## Zinc finger FYVE domain-containing protein 9 (ZFYVE9) in Homo sapiens

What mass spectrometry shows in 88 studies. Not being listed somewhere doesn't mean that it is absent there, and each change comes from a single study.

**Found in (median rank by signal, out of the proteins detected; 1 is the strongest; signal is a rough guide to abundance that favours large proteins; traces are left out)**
- hair shaft [no. 80 of 440 (1 study)]
- NCI-H929 cells [no. 3200 of 8500 (1 study)]
- Ewing sarcoma cells [no. 3200 of 7300 (1 study)]
- cultured breast cell line [no. 3200 of 6900 (1 study)]
- HMC3 cells [no. 3700 of 8200 (1 study)]
- aortic smooth muscle cells [no. 3000 of 5300 (1 study)]
- N/TERT-1 keratinocytes [no. 3500 of 6900 (1 study)]
- K029A cells [no. 3500 of 6600 (1 study)]
- D283 Med cells [no. 4300 of 9600 (1 study)]
- mesangial cells [no. 3700 of 6800 (1 study)]
- prefrontal cortex [no. 4100 of 8500 (1 study)]
- SCaBER cells [no. 3300 of 5400 (1 study)]
- urothelial cells [no. 4100 of 7500 (1 study)]
- urothelial cells (Homo sapiens with BK polyomavirus) [no. 4200 of 7500 (1 study)]
- MRC-5 cells [no. 3700 of 5900 (1 study)]
- MRC-5 cells (Homo sapiens with Simian adenovirus Y25 with Severe acute respiratory syndrome coronavirus 2) [no. 3800 of 5900 (1 study)]
- BT-549 cells [no. 4500 of 7500 (1 study)]
- valve interstitial cells [no. 4500 of 7600 (1 study)]
- NCI-H660 cells [no. 5100 of 9500 (1 study)]
- Huh7 cells (Homo sapiens with SARS coronavirus) [no. 4300 of 6500 (1 study)]
- HEK293 cells [no. 4900 of 8200 (7 studies, 4600 to 6000)]
- KYSE-270 cells [no. 4900 of 8300 (1 study)]
- iPSC-derived neural cells [no. 4900 of 8300 (1 study)]
- KBM-7 cells [no. 4800 of 7500 (1 study)]
- ARPE-19 cells [no. 5000 of 8300 (1 study)]
- HT-1080 cells [no. 5200 of 8900 (1 study)]
- iPSC-derived cardiomyocytes [no. 5200 of 8600 (2 studies, 4000 to 6400)]
- renal proximal tubular epithelial cells [no. 4900 of 7500 (1 study)]
- LNCaP cells [no. 5300 of 8800 (1 study)]
- JJN-3 cells [no. 5200 of 8400 (1 study)]
- iPSC-derived neurons [no. 5100 of 8100 (3 studies, 3000 to 5700)]
- foreskin fibroblasts [no. 5400 of 9000 (1 study)]
- 1BR3-hTERT cells [no. 5000 of 7400 (1 study)]
- Huh7 cells [no. 5400 of 8700 (2 studies, 4400 to 6400)]
- renal proximal tubular epithelial cells (Homo sapiens with BK polyomavirus) [no. 5000 of 7500 (1 study)]
- BT-20 cells [no. 5200 of 8100 (1 study)]
- HFFF-TERT fibroblasts (Homo sapiens with Human betaherpesvirus 5) [no. 5100 of 7800 (1 study)]
- iPSC-derived neuronal cells [no. 5100 of 7600 (1 study)]
- 1321N1 cells [no. 6100 of 11000 (1 study)]
- SH-SY5Y cells [no. 5800 of 9500 (2 studies, 5700 to 5900)]
- trophectoderm-like cells [no. 5600 of 8600 (1 study)]
- embryonic stem cells [no. 5700 of 9000 (1 study)]
- Flp-In T-REx 293 cells [no. 5600 of 8300 (1 study)]
- induced neurons [no. 5300 of 7600 (3 studies, 3000 to 5300)]
- PC-3 cells [no. 5800 of 9000 (1 study)]
- HCT116 cells [no. 5700 of 8700 (5 studies, 3100 to 6000)]
- HUVEC [no. 5800 of 8900 (2 studies)]
- MDA-MB-231 cells [no. 6000 of 9400 (1 study)]
- induced pluripotent stem cells [no. 5800 of 8800 (2 studies, 5400 to 6200)]
- HEK293T cells [no. 5600 of 8100 (5 studies, 2500 to 6900)]
- aortic endothelial cells [no. 5800 of 8600 (1 study)]
- brain endothelial cells [no. 5800 of 8500 (1 study)]
- A375 cells [no. 6000 of 9000 (1 study)]
- lung endothelial cells [no. 5800 of 8500 (1 study)]
- COR-L24 cells [no. 5800 of 8500 (1 study)]
- embryoid bodies [no. 6200 of 9500 (1 study)]
- SK-MEL-28 cells [no. 6700 of 11000 (1 study)]
- kidney endothelial cells [no. 5900 of 8500 (1 study)]
- MDA-MB-468 cells [no. 6800 of 11000 (1 study)]
- LS180 cells [no. 7300 of 11000 (1 study)]
- Merkel cell carcinoma xenograft tumor (Homo sapiens with Mus musculus) [no. 7500 of 11000 (1 study)]

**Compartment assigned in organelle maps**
- cytosol [NCI-H2009 cells, SGBS adipocytes, SGBS preadipocytes]
- nucleosol (UniProt gives cytoplasm and early endosome membrane) [HCC827 cells, NCI-H322 cells]

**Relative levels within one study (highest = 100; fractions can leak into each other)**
- HCC1419 cells 100, CAL-51 cells 82, T47D cells 69, MDA-MB-157 cells 67, down to HCC38 cells 50
- KOPN-8 cells 100, MHH-CALL-2 cells 77, KARPAS-45 cells 77, TMD5 cells 63, down to MN-60 cells 11

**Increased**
- Torin vs DMSO, in cultured human cells (FamC set): 1.5× (n=4)
- 14 days of differentiation (PBS) vs undifferentiated, in human neural stem cells differentiated in culture for 14 days vs human neural stem cells in culture: quantified only in PBS (n=3)
- FLAG-UPF3A overexpression vs wild type, in human HEK293 cells: quantified only in UPF3A overexpression (n=4)
- day 4 vs day 0 of neuronal differentiation, in H9 human embryonic stem cells differentiating into induced neurons by NGN2 induction: 1.5× (n=2)
- day 6 vs day 0 of neuronal differentiation, in H9 human embryonic stem cells differentiating into induced neurons by NGN2 induction: 1.6× (n=2)
- day 8 vs day 0 of neuronal differentiation, in H9 human embryonic stem cells differentiating into induced neurons by NGN2 induction: 1.6× (n=2)
- day 10 vs day 0 of neuronal differentiation, in H9 human embryonic stem cells differentiating into induced neurons by NGN2 induction: 1.4× (n=2)
- day 12 vs day 0 of neuronal differentiation, in H9 human embryonic stem cells differentiating into induced neurons by NGN2 induction: 1.3× (n=2)
- day 7 of neuronal induction vs undifferentiated iPSCs, in human iPSC-derived cells carrying doxycycline-inducible NGN2, cultured feeder-free: 1.5× (n=3)
- day 11 of differentiation vs day 0 iPSCs, in human Ff-I01 iPSCs differentiated into hepatocyte-like cells in 2D culture: 1.6× (n=3)
- day 13 of differentiation vs day 0 iPSCs, in human Ff-I01 iPSCs differentiated into hepatocyte-like cells in 2D culture: 1.8× (n=3)
- LNCaP prostate cancer cells vs benign RWPE-1 cells, both in MEM, in human LNCaP prostate cancer cells vs human RWPE-1 benign prostate epithelial cells: 1.6× (n=3)
- long-term estrogen-deprived (LTED) cells in their own estrogen-free medium vs parental cells in normal medium, in human MCF7 breast cancer cells: 1.5× (n=3)
- tamoxifen-resistant (TAMR) cells with 4-hydroxytamoxifen vs parental cells in normal medium, in human MCF7 breast cancer cells: 1.6× (n=3)
- 4 days vs 0 min of differentiation, in human pluripotent stem cells differentiating into cerebral organoids: 1.3× (n=4)
- 8 days vs 0 min of differentiation, in human pluripotent stem cells differentiating into cerebral organoids: 1.4× (n=4)

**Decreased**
- hypoxia (1% O2, 1 week) vs normoxia (21% O2), in human HEK293 wild-type cells: 1.6× (n=3)
- MG132 vs DMSO in cysteine-free medium, in human HEK293T cells: 1.5× (n=4)
- MLN4924 vs DMSO in cysteine-free medium, in human HEK293T cells: 1.5× (n=4)
- Torin2 (24 h) vs DMSO, in human HMC3 microglial cells: 1.6× (n=3)
- RSL3 vs vehicle (DMSO), in human HT-1080 fibrosarcoma cells: 1.4× (n=3)
- iPSC 201B7 vs parental dermal fibroblasts, in human induced pluripotent stem cells 201B7 vs human dermal fibroblasts HDF1388 in culture: 1.7× (n=3)
- H1N1 (MOI 5, 5 days) vs mock infection, in human iPSC-derived (KOLF2.1J) neurons differentiated for 21 days: 1.6× (n=3)
- day 4 of differentiation vs day 0 iPSCs, in human Ff-I01 iPSCs differentiated into hepatocyte-like cells in 2D culture: 2.1× (n=2)
- chronic BRAF-inhibitor resistant vs parental, both DMSO-treated, in human K029A melanoma cells: 2.7× (n=3)
- CTCF degradation by IAA (48 h) vs untreated, in human SEM B-cell acute lymphoblastic leukemia cells carrying an auxin-inducible degron on CTCF: 1.3× (n=3)
- 10 µM TBBPA vs DMSO (8 days), in in vitro differentiated human SGBS adipocytes: 1.5× (n=4)
- acidic pH 6.4 vs pH 7.4, both in hypoxia, in human SW1222 colorectal cancer cells: 1.5× (n=3)
- temozolomide for 6 days vs untreated, in human U251 glioblastoma cells under continuous temozolomide treatment: 1.8× (n=5)

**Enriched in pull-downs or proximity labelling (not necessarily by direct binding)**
- wild-type KRAS PhastID pull-down vs no-bait control, in PhastID proximity-labeling streptavidin pull-downs from human A549 cells: quantified only in KRAS WT bait (n=3)
- KRAS G12C PhastID pull-down vs no-bait control, in PhastID proximity-labeling streptavidin pull-downs from human A549 cells: quantified only in KRAS G12C bait (n=3)
- PP1alpha pull-down vs GFP alone, in Strep-Tactin pull-downs from human HEK293 Flp-In T-REx cells stably expressing Strep-HA tagged bait proteins: quantified only in PP1alpha bait (n=3)
- EPHB6-BirA*-FLAG pull-down vs YFP-BirA*-FLAG control, in streptavidin pull-downs from human Flp-In T-REx HEK293 cells expressing BirA* fusion proteins, treated with tetracycline and biotin: quantified only in EPHB6 bait (n=3)
- DOR-APEX2 pull-down vs cytoplasmic GFP-APEX2 pull-down, both with non-targeting siRNA, in streptavidin pull-downs of APEX2-biotinylated proteins from human HEK293 Flp-In cells: 2.1× (n=3)
- TurboID-TMEM192 vs cytosolic TurboID-NES, both after starvation and replenishment, in streptavidin pull-downs of biotinylated proteins from human Flp-In T-REx 293 cells expressing TurboID fusions: 120× (n=3)
- miniTurbo-CSNK1G1 (30 min biotin) vs miniTurbo-V5 alone (60 min biotin), in streptavidin pull-downs from human HEK293T cells: quantified only in CK1γ1 bait (n=3)
- PSMC2-BirA* pull-down vs BirA* alone, in streptavidin pull-downs from human HEK293T (Flp-In T-REx 293) cells with tetracycline-induced expression of the biotin ligase BirA*, grown with biotin: 3.8× (n=4)
- endosome APEX2 (2xFYVE) vs cytosolic APEX2 (NES), in streptavidin pull-downs of APEX2-biotinylated proteins from human HEK293T cells: 3.4× (n=3)
- lysosomal APEX2 (LAMP1) vs cytosolic APEX2 (NES), in streptavidin pull-downs of APEX2-biotinylated proteins from human HEK293T cells: 3.1× (n=3)
- late endosome/lysosome APEX2 (LAMTOR1) vs cytosolic APEX2 (NES), in streptavidin pull-downs of APEX2-biotinylated proteins from human HEK293T cells: 2.4× (n=3)
- EPHA2-BirA*-FLAG BioID vs YFP-BirA*-FLAG control, in streptavidin pull-downs from human HEK293 T-REx cells expressing BirA*-FLAG fusions, induced with tetracycline and treated with biotin: quantified only in EPHA2 BioID (n=3)
- Kv1.3-TurboID fusion pull-down vs non-TurboID control pull-down, in streptavidin pull-downs of biotinylated proteins from human Jurkat T cells: quantified only in Kv1.3-TurboID (n=3)
- IFNAR1-TurboID vs Lyn11-GFP-TurboID, no IFN-α2, in streptavidin pull-downs of biotinylated proteins from human MRC-5/hTERT lung fibroblasts expressing TurboID fusions: 5.4× (n=2)
- IFNAR1-TurboID vs Lyn11-GFP-TurboID, both with IFN-α2 for 20 min, in streptavidin pull-downs of biotinylated proteins from human MRC-5/hTERT lung fibroblasts expressing TurboID fusions: 3.9× (n=3)
- IFNAR1-TurboID vs Lyn11-GFP-TurboID, both with IFN-α2 for 60 min, in streptavidin pull-downs of biotinylated proteins from human MRC-5/hTERT lung fibroblasts expressing TurboID fusions: 6.9× (n=3)

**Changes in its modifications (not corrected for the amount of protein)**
- S306 phosphorylation (O95405): 10% serum (10 min) vs untreated, in human cardiac myocytes (HCM) in culture: 4× higher (n=4)
- S306 phosphorylation (O95405): Salmonella infection (30 min) vs uninfected, in human HCT116 cells: 1.8× higher (n=3)
- S306 phosphorylation (O95405): Salmonella infection for 2 h vs 30 min, in human HCT116 cells: 2× lower (n=3)
- S562 phosphorylation (O95405): 10% serum (10 min) vs untreated, in human DLD-1 cells: 3.3× lower (n=4)
- S668 phosphorylation (O95405): 10% serum (10 min) vs untreated, in human cardiac myocytes (HCM) in culture: 5.1× higher (n=4)
- S668 phosphorylation (O95405): 10% serum (10 min) vs untreated, in human DLD-1 cells: 2.8× higher (n=4)